# SPAC3G9.05 – Uncharacterized protein C3G9.05, Schizosaccharomyces pombe

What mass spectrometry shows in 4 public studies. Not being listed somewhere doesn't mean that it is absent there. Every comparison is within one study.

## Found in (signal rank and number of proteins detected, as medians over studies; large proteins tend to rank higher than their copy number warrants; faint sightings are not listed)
- cultured cells [no. 1100 of 2400 (3 studies, 980 to 1200)]

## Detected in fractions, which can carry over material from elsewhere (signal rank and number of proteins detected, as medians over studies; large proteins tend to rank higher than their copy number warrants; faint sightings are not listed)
- cultured cells, culture medium [no. 490 of 2800 (1 study)]

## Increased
- phosphate starvation for 12 h vs phosphate-replete medium [culture medium of Schizosaccharomyces pombe cells grown in defined synthetic medium for 12 h]: 4.5x (n=3)